# lacA Galactoside O-acetyltransferase in Escherichia coli

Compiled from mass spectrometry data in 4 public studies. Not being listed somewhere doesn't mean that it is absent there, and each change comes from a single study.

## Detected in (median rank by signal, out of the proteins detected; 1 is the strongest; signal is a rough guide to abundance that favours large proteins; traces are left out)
* adhered cells — rank 250 of 1000 (1 study)

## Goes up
* Escherichia coli BW25113 cultures carrying the pMW118 vector; ssrA deletion vs wild type, both with pMW118 vector: 2x (n=3)

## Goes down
* formatotrophic engineered Escherichia coli strains carrying a mevalonate pathway plasmid, grown on formate and glucose; K4M-derived strains (cnFDH) vs K4e parent (psFDH), during mevalonate production: 9.9x (n=4)
* engineered formatotrophic Escherichia coli K4 strains carrying the mevalonate pathway plasmid; K4M* strain vs K4e parental strain, during mevalonate production: 10x (n=4)
* engineered formatotrophic Escherichia coli K4 strains carrying the mevalonate pathway plasmid; evolved K4Me1 vs K4e parental strain, during mevalonate production: 18x (n=4)
* engineered formatotrophic Escherichia coli K4 strains carrying the mevalonate pathway plasmid; evolved K4Me2 vs K4e parental strain, during mevalonate production: 6.3x (n=4)

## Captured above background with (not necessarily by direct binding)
* pull-downs from Escherichia coli MG1655 lysate with His-tag immobilized DXPS; DXPS pull-down vs blank control: quantified only in DXPS bait (n=3, technical repeats)